Proteome of cultured Giardia lamblia WBA1 trophozoites (1 to 471 of 1413)

WBA1 is a clone derived from the same patient isolate (WB) as the reference strain WBC6. It grows only in a strictly defined medium, rarely switches its surface antigen and does not encyst. Trophozoites were grown axenically under anaerobic conditions in modified TYI-S-33 medium with adult bovine serum and analysed whole by shotgun proteomics. Proteins were matched against combined assemblage A and B databases, so a protein shared by both assemblages may carry either kind of identifier.

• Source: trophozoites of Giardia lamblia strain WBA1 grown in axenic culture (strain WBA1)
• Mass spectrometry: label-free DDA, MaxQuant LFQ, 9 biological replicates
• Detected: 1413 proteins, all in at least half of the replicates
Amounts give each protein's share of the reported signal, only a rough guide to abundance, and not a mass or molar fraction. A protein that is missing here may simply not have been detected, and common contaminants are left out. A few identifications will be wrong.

GL50803_221693: 90000 ppm; GL50803_112312: 35000 ppm; GL50803_137716: 29000 ppm; GL50803_112103: 29000 ppm; GL50803_4812: 29000 ppm; Tubulin alpha chain (GSB_103676): 27000 ppm; GL50803_136021: 23000 ppm; ornithine carbamoyltransferase (GSB_10311): 22000 ppm; Glyceraldehyde-3-phosphate dehydrogenase (GSB_6687): 17000 ppm; GL50803_16453: 15000 ppm; GL50803_10311: 15000 ppm; GL50803_9909: 11000 ppm; GL50803_11654: 11000 ppm; Heat shock protein 70 (GSB_88765): 10000 ppm; 14-3-3 protein (GL50803_006430): 9400 ppm; GL50803_114609: 9300 ppm.
GL50803_15409: 8800 ppm; phosphopyruvate hydratase (GSB_11118): 8400 ppm; Protein Translation Elongation factor 2 (EF-2) (GSB_17570): 7900 ppm; GL50803_27925: 7500 ppm; GL50803_17121: 7100 ppm; GL50803_93358: 6900 ppm; GL50803_21628: 6800 ppm; GL50803_14373: 6800 ppm; Gamma giardin protein (GSB_153064): 6700 ppm; Fructose-bisphosphate aldolase (fba): 6300 ppm; GL50803_98054: 6200 ppm; GL50803_12102: 6200 ppm; Cytosolic heat shock protein 90 (GSB_13864): 5800 ppm; GL50803_17547: 5500 ppm; GL50803_33769: 5000 ppm; GL50803_9861: 4900 ppm.
Pyruvate dehydrogenase (Ferredoxin/flavodoxin-dependent) (GSB_17063): 4800 ppm; GL50803_113677: 4800 ppm; GL50803_9779: 4700 ppm; GL50803_17163: 4400 ppm; GL50803_86511: 4300 ppm; GL50803_11118: 4200 ppm; GL50803_14859: 4100 ppm; Alcohol dehydrogenase / Acetaldehyde dehydrogenase (GSB_93358): 4000 ppm; GL50803_16745: 3800 ppm; Alpha-11 giardin fourth annexin domain-containing protein (GSB_17153): 3700 ppm; GL50803_14521: 3600 ppm; GL50803_17063: 3500 ppm; GL50803_17060: 3500 ppm; GL50803_86676: 3500 ppm; GL50803_17153: 3500 ppm; LSU ribosomal protein L3P (GSB_16525): 3500 ppm.
Alpha-7.2 giardin (GSB_152473): 3400 ppm; GL50803_103373: 3300 ppm; GL50803_16867: 3300 ppm; GL50803_3910: 3200 ppm; GL50803_17244: 3100 ppm; GL50803_14285: 3100 ppm; GL50803_17327: 3100 ppm; GL50803_15832: 3000 ppm; GL50803_17395: 3000 ppm; GL50803_8826: 2900 ppm; GL50803_9413: 2900 ppm; SSU ribosomal protein S17P (GSB_14827): 2800 ppm; glutamate dehydrogenase (NADP(+)) (GSB_21942): 2700 ppm; GL50803_90872: 2700 ppm; GL50803_7195: 2600 ppm; Putative SAM domain protein (GSB_17090): 2600 ppm.
GL50803_15411: 2600 ppm; LSU ribosomal protein L13P (GSB_11247): 2600 ppm; GL50803_10255: 2600 ppm; GL50803_16125: 2500 ppm; Thiol disulfide oxidoreductase, DsbA family protein (GSB_8064): 2500 ppm; Chromosome segregation protein SMC (GSB_41212): 2500 ppm; GL50803_15520: 2500 ppm; GL50803_9183: 2400 ppm; GL50803_12139: 2400 ppm; Chromosome segregation protein SMC (GSB_16343): 2400 ppm; Viral A-type inclusion protein repeat protein (GSB_17249): 2400 ppm; Serine/threonine protein kinase (GSB_15411): 2400 ppm; Small ribosomal subunit protein eS1 (GL50803_16265): 2400 ppm; Small ribosomal subunit protein uS5 (GSB_8118): 2300 ppm; GL50803_19436: 2300 ppm; 60S ribosomal protein L18a (GL50803_16387): 2300 ppm.
GL50803_6687: 2300 ppm; GL50803_41212: 2300 ppm; GL50803_15869: 2200 ppm; GL50803_17551: 2200 ppm; GL50803_95162: 2200 ppm; GL50803_9030: 2100 ppm; GL50803_21942: 2100 ppm; GL50803_8001: 2100 ppm; Assemblin/beta giardin family protein (GSB_4410): 2100 ppm; GL50803_88765: 2100 ppm; GL50803_14620: 2000 ppm; GL50803_10167: 2000 ppm; GL50803_7796: 2000 ppm; GL50803_10429: 2000 ppm; GSB_9848: 2000 ppm; 40S ribosomal protein S3 (GSB_7999): 1900 ppm.
Chromosome segregation protein SMC (GSB_13584): 1900 ppm; Histone H2B (GSB_150655): 1900 ppm; GL50803_11359: 1900 ppm; LSU ribosomal protein L10AE (GSB_10428): 1900 ppm; GL50803_7870: 1900 ppm; GL50803_17249: 1900 ppm; GL50803_3593: 1800 ppm; Transketolase (GSB_9704): 1800 ppm; Pyridoxamine 5'-phosphate oxidase N-terminal domain-containing protein (GSB_5810): 1800 ppm; GSB_155602: 1800 ppm; LSU ribosomal protein L24P (GSB_15046): 1800 ppm; Elongation factor 1 beta, guanine nucleotide exchange domain protein (GSB_13561): 1800 ppm; GL50803_16504: 1800 ppm; GL50803_13561: 1800 ppm; Small ribosomal subunit protein uS2 (GL50803_7766): 1800 ppm; GL50803_11301: 1700 ppm.
Acetyl-CoA synthetase (GSB_13608): 1700 ppm; SSU ribosomal protein S18P (GSB_15551): 1700 ppm; GL50803_16086: 1700 ppm; Protein 21.1 (GSB_9030): 1700 ppm; GL50803_17054: 1700 ppm; GL50803_14614: 1700 ppm; 40S ribosomal protein S7 (GSB_14329): 1700 ppm; GL50803_27310: 1700 ppm; GL50803_11950: 1600 ppm; 60S ribosomal protein L13 (GL50803_14622): 1600 ppm; GSB_10091: 1600 ppm; GL50803_13747: 1600 ppm; GL50803_6242: 1600 ppm; Median body protein (GL50803_0016343): 1600 ppm; GL50803_16310: 1600 ppm; GL50803_114787: 1600 ppm.
GL50803_98056: 1600 ppm; GL50803_113553: 1500 ppm; GL50803_5947: 1500 ppm; GL50803_10521: 1500 ppm; GL50803_4547: 1500 ppm; GL50803_14938: 1500 ppm; SSU ribosomal protein S11P (GSB_7878): 1500 ppm; GL50803_137608: 1500 ppm; GL50803_16431: 1500 ppm; GL50803_11390: 1400 ppm; Uncharacterized protein (GSB_15427): 1400 ppm; GL50803_10919: 1400 ppm; GL50803_14049: 1400 ppm; GL50803_6226: 1400 ppm; PPi-type phosphoenolpyruvate carboxykinase lobe 2 domain-containing protein (GSB_101278): 1400 ppm; GL50803_13475: 1400 ppm.
GL50803_3331: 1400 ppm; GL50803_16824: 1400 ppm; GL50803_1345: 1400 ppm; GL50803_14019: 1400 ppm; GL50803_8462: 1400 ppm; GL50803_14551: 1300 ppm; GL50803_4652: 1300 ppm; GL50803_103713: 1300 ppm; GL50803_5845: 1300 ppm; GL50803_6135: 1300 ppm; GL50803_17568: 1300 ppm; GL50803_10367: 1200 ppm; Histone H2A (GSB_151412): 1200 ppm; GL50803_6184: 1200 ppm; GL50803_12981: 1200 ppm; Chromosome Segregation Family protein (GSB_5883): 1200 ppm.
GL50803_17570: 1200 ppm; SSU ribosomal protein S15P (GSB_16652): 1200 ppm; GL50803_94463: 1200 ppm; GL50803_13608: 1200 ppm; GL50803_9808: 1200 ppm; GL50803_16588: 1200 ppm; 40S ribosomal protein S8 (GSB_5845): 1200 ppm; GL50803_7260: 1200 ppm; GL50803_9515: 1200 ppm; GL50803_8726: 1200 ppm; phosphoglycerate mutase (2,3-diphosphoglycerate-independent) (GSB_8822): 1100 ppm; GL50803_36069: 1100 ppm; GL50803_6171: 1100 ppm; GL50803_10358: 1100 ppm; GL50803_17055: 1100 ppm; GL50803_16525: 1100 ppm.
GL50803_15048: 1100 ppm; H(+)-transporting two-sector ATPase (GSB_7532): 1100 ppm; GL50803_17056: 1100 ppm; GL50803_13864: 1100 ppm; GL50803_7439: 1100 ppm; GL50803_33862: 1100 ppm; GL50803_7444: 1100 ppm; GL50803_101278: 1100 ppm; Neurogenic locus notch homolog protein (GL50803_0016322): 1100 ppm; GL50803_29487: 1100 ppm; Pyrophosphate--fructose 6-phosphate 1-phosphotransferase (GSB_14993): 1000 ppm; LSU ribosomal protein L6P (GSB_17056): 1000 ppm; Ribosomal protein L35 (GL50803_6133): 1000 ppm; SSU ribosomal protein S4P (GSB_4547): 1000 ppm; LSU ribosomal protein L27E (GSB_8462): 1000 ppm; GL50803_7204: 970 ppm.
GL50803_15427: 970 ppm; GSB_7110: 970 ppm; GL50803_17254: 960 ppm; LSU ribosomal protein L5P (GSB_5593): 960 ppm; GL50803_16412: 950 ppm; Alanine aminotransferase (GSB_12150): 940 ppm; GL50803_11683: 930 ppm; GL50803_16532: 920 ppm; GSB_104685: 920 ppm; GL50803_8118: 910 ppm; Axoneme-associated protein GASP-180 (GSB_152366): 900 ppm; Pyruvate kinase (GSB_17143): 900 ppm; GL50803_5942: 900 ppm; GL50803_22850: 890 ppm; GL50803_19003: 890 ppm; GL50803_3206: 880 ppm.
GL50803_14329: 880 ppm; GL50803_12216: 880 ppm; Uncharacterized protein (GSB_4239): 880 ppm; GL50803_9704: 880 ppm; Arginine deiminase (GSB_112103): 870 ppm; SSU ribosomal protein S12P (GSB_14699): 870 ppm; GL50803_12108: 870 ppm; GL50803_8528: 860 ppm; GL50803_5795: 850 ppm; GL50803_112846: 830 ppm; SSU ribosomal protein S8P (GSB_15228): 830 ppm; GL50803_12150: 830 ppm; Histone H3 (GSB_151346): 830 ppm; GL50803_6330: 820 ppm; SSU ribosomal protein S19E (GSB_152891): 820 ppm; GL50803_7532: 820 ppm.
GL50803_9115: 820 ppm; GL50803_16667: 810 ppm; Uncharacterized protein (GSB_152750): 810 ppm; GL50803_102108: 810 ppm; GL50803_14321: 790 ppm; GL50803_9719: 780 ppm; GL50803_14670: 780 ppm; Alcohol dehydrogenase (NADP(+)) (GSB_3593): 780 ppm; GL50803_6464: 770 ppm; 40S ribosomal protein S26 (GSB_17364): 770 ppm; GL50803_21423: 760 ppm; LSU ribosomal protein L31E (GSB_16368): 750 ppm; GL50803_15499: 730 ppm; LSU ribosomal protein L12AE (GSB_16588): 730 ppm; GL50803_7031: 720 ppm; GL50803_32778: 720 ppm.
LSU ribosomal protein L37AE (GSB_5517): 720 ppm; GL50803_15317: 720 ppm; non-specific serine/threonine protein kinase (GSB_5375): 720 ppm; non-specific serine/threonine protein kinase (GSB_95593): 710 ppm; GL50803_10623: 710 ppm; GL50803_16114: 700 ppm; GL50803_15591: 700 ppm; GL50803_23004: 700 ppm; GL50803_10330: 690 ppm; malate dehydrogenase (GSB_3331): 690 ppm; GL50803_9810: 690 ppm; GL50803_11164: 690 ppm; GL50803_8064: 680 ppm; GL50803_113622: 680 ppm; GL50803_115479: 670 ppm; Large ribosomal subunit protein eL22 (GL50803_16044): 670 ppm.
GL50803_16124: 660 ppm; GL50803_3570: 650 ppm; GL50803_8407: 650 ppm; GL50803_113892: 640 ppm; GL50803_16653: 640 ppm; GL50803_17053: 630 ppm; GL50803_16969: 620 ppm; GL50803_10822: 620 ppm; GL50803_88960: 620 ppm; SSU ribosomal protein S15 (GSB_15260): 620 ppm; GL50803_114777: 610 ppm; GL50803_14171: 610 ppm; Uncharacterized protein (GSB_151420): 610 ppm; GL50803_10524: 610 ppm; GL50803_17563: 610 ppm; GL50803_21444: 600 ppm.
GL50803_15383: 590 ppm; GL50803_28477: 590 ppm; Clathrin associated adaptor complex, mu2 subunit, C-terminal domain protein (GSB_8917): 590 ppm; GL50803_15410: 590 ppm; Small GTPase, Rab subfamily protein (GSB_1695): 590 ppm; GL50803_101501: 590 ppm; GSB_5333: 590 ppm; GL50803_3643: 580 ppm; GL50803_11992: 570 ppm; GL50803_6289: 570 ppm; rRNA 2'-O-methyltransferase fibrillarin (GSB_97219): 570 ppm; GL50803_6022: 560 ppm; GL50803_4197: 560 ppm; Importin beta (GL50803_0015106): 550 ppm; mitogen-activated protein kinase kinase (GSB_22165): 550 ppm; GL50803_7244: 540 ppm.
GL50803_16717: 530 ppm; GL50803_16766: 530 ppm; Pyrophosphate--fructose 6-phosphate 1-phosphotransferase (GL50803_14993): 530 ppm; GL50803_93938: 530 ppm; LSU ribosomal protein L14E (GSB_14091): 520 ppm; GL50803_22855: 520 ppm; GL50803_15297: 510 ppm; GL50803_23833: 510 ppm; GL50803_114776: 510 ppm; peptidylprolyl isomerase (GSB_3643): 510 ppm; GL50803_10870: 500 ppm; GL50803_5883: 500 ppm; GL50803_7999: 500 ppm; GL50803_11397: 500 ppm; Uncharacterized protein (GSB_150421): 490 ppm, seen in 8 of 9; GL50803_15097: 490 ppm.
GL50803_8805: 490 ppm; Ribosomal protein S27 (GL50803_10780): 480 ppm; GL50803_11354: 480 ppm; Ankyrin repeat protein (GSB_5188): 480 ppm; GL50803_16235: 470 ppm; Ribosomal protein S29A (GL50803_39483): 470 ppm; GL50803_16424: 470 ppm; GL50803_480: 470 ppm; GL50803_24537: 460 ppm; GL50803_10450: 460 ppm; Sjogrens syndrome nuclear autoantigen 1-like protein (GSB_16263): 460 ppm; GL50803_21505: 460 ppm; GL50803_17411: 460 ppm; GL50803_9827: 460 ppm; GL50803_16844: 460 ppm; GL50803_15127: 450 ppm.
GSB_16802: 440 ppm; 40S ribosomal protein S25 (GSB_13268): 440 ppm; DM10 domain-containing protein (GSB_41512): 440 ppm; GL50803_15214: 440 ppm; GSB_9827: 440 ppm; GL50803_15567: 440 ppm; Ankyrin repeat protein (GSB_151087): 440 ppm; GL50803_104250: 430 ppm; GL50803_13500: 430 ppm; GL50803_17585: 430 ppm; GL50803_16298: 420 ppm; Putative FYVE zinc finger protein (GSB_16653): 410 ppm; GL50803_9062: 410 ppm; GL50803_5800: 410 ppm; GL50803_16716: 410 ppm; GL50803_24321: 400 ppm.
GL50803_24842: 400 ppm; GL50803_16353: 400 ppm; GL50803_17337: 390 ppm; GL50803_23017: 390 ppm; GL50803_9720: 390 ppm; GL50803_35341: 390 ppm; GL50803_10808: 380 ppm; Cathepsin B-like cysteine proteinase (GSB_16779): 380 ppm; GL50803_10570: 380 ppm; ADP-ribosylation factor (GSB_7789): 380 ppm; GL50803_5810: 380 ppm; SSU ribosomal protein S10P (GSB_6022): 380 ppm; GL50803_15983: 380 ppm; Axoneme central apparatus protein (GSB_16202): 370 ppm; Uncharacterized protein (GSB_6171): 370 ppm; GL50803_7268: 370 ppm.
GL50803_32658: 370 ppm; GL50803_5188: 370 ppm; GL50803_114815: 360 ppm; GL50803_91056: 360 ppm; GL50803_8217: 360 ppm; GL50803_17468: 360 ppm; GL50803_101534: 360 ppm; GL50803_6283: 360 ppm; GL50803_86468: 360 ppm; LSU ribosomal protein L12AE (GSB_17337): 350 ppm; GL50803_102101: 350 ppm; GL50803_103709: 350 ppm; GL50803_7588: 350 ppm; GL50803_17195: 350 ppm; GL50803_13584: 350 ppm; GL50803_102813: 350 ppm.
GL50803_13272: 340 ppm; Ankyrin repeat protein (GSB_16532): 340 ppm; Major surface-labeled trophozoite antigen (GSB_151164): 340 ppm; Nucleoside hydrolase (GSB_13272): 340 ppm; GL50803_8822: 340 ppm; GL50803_7082: 340 ppm; ABC-type multidrug/protein/lipid transport system, ATPase component (GSB_28379): 330 ppm, seen in 6 of 9; GL50803_24880: 330 ppm; Serine/threonine-protein kinase PLK (plk): 330 ppm; GL50803_3861: 330 ppm; GL50803_2101: 330 ppm; GL50803_10370: 330 ppm; GL50803_14091: 320 ppm; GL50803_86681: 320 ppm; T-complex protein 1 subunit delta (GSB_17482): 320 ppm; GL50803_10885: 320 ppm.
GL50803_6563: 320 ppm; Dynein gamma chain, flagellar outer arm (GSB_17265): 320 ppm; GL50803_10196: 310 ppm; GL50803_32999: 310 ppm; GL50803_95192: 310 ppm; GL50803_7878: 310 ppm; GL50803_17332: 310 ppm; GL50803_6752: 310 ppm; GL50803_16376: 310 ppm; GL50803_17400: 310 ppm; GL50803_101906: 310 ppm; GL50803_16549: 310 ppm; peptidylprolyl isomerase (GSB_10570): 300 ppm; CCDC81 HU domain-containing protein (GSB_16648): 300 ppm; GL50803_2107: 300 ppm; GL50803_9803: 300 ppm.
GL50803_9780: 300 ppm; GL50803_29327: 300 ppm; GL50803_1649: 290 ppm; Cytidine deaminase (GSB_2101): 290 ppm; GL50803_14679: 290 ppm; Uncharacterized protein (GSB_24537): 290 ppm; GL50803_6633: 290 ppm; GL50803_96670: 290 ppm; Uncharacterized protein (GSB_21943): 290 ppm; GL50803_112135: 280 ppm; GL50803_11380: 280 ppm; GL50803_10882: 280 ppm; GL50803_104173: 280 ppm; GL50803_15054: 280 ppm; GL50803_3822: 280 ppm; GL50803_15251: 280 ppm.
Small GTPase, Sar1 family (GSB_7569): 280 ppm; GL50803_8174: 280 ppm; glucose-6-phosphate dehydrogenase (NADP(+)) (GSB_8682): 280 ppm; GL50803_7287: 280 ppm; GL50803_17460: 280 ppm; GL50803_17143: 270 ppm; GL50803_12091: 270 ppm; GL50803_14895: 270 ppm; GL50803_92760: 270 ppm; GL50803_100864: 270 ppm; GL50803_17304: 270 ppm; GL50803_7843: 270 ppm; GL50803_16652: 270 ppm; GL50803_13350: 270 ppm; GL50803_5649: 270 ppm; Ankyrin repeat protein (GSB_17053): 270 ppm.
Desulfoferredoxin (GSB_153135): 260 ppm; NADP-dependent malic enzyme (GSB_14285): 260 ppm; GL50803_5346: 260 ppm; GL50803_9348: 260 ppm; GL50803_40817: 260 ppm; GL50803_13603: 260 ppm; GL50803_34093: 260 ppm; GL50803_16648: 260 ppm; Rhodanese family protein (GSB_6752): 260 ppm; GL50803_13922: 260 ppm; GL50803_92498: 250 ppm; GL50803_17231: 250 ppm; Putative TCP-1/cpn60 chaperonin family protein (GSB_10231): 250 ppm; GL50803_15398: 250 ppm; GL50803_113987: 250 ppm; GL50803_12885: 250 ppm.
GL50803_9825: 250 ppm; GL50803_4852: 250 ppm; RuvB-like helicase (GSB_17565): 250 ppm; GL50803_115159: 240 ppm; GL50803_8560: 240 ppm; GL50803_4606: 240 ppm; GL50803_14469: 240 ppm; GL50803_10231: 240 ppm; GL50803_9355: 240 ppm; GL50803_103454: 240 ppm; GL50803_28234: 230 ppm; GL50803_16935: 230 ppm; GL50803_10428: 230 ppm; GSB_151373: 230 ppm; GL50803_11186: 230 ppm; GL50803_8855: 230 ppm.
GL50803_11165: 230 ppm; RRM domain-containing protein (GSB_152732): 230 ppm; GL50803_6724: 230 ppm; GL50803_9088: 230 ppm; GL50803_2980: 230 ppm; Dynein heavy chain (GSB_103059): 230 ppm; GL50803_7962: 230 ppm.

The single most intense protein is GL50803_221693, which corresponds to the variant-specific surface protein VSPA6 (also called CRP170) even though it is annotated as hypothetical. This fits a population that almost uniformly displays one surface antigen. Below it the list resembles other Giardia trophozoites, with alpha-tubulin, ornithine carbamoyltransferase, glyceraldehyde-3-phosphate dehydrogenase, heat shock proteins and giardins. The nine replicates are three cultures, each injected three times, not nine independent samples.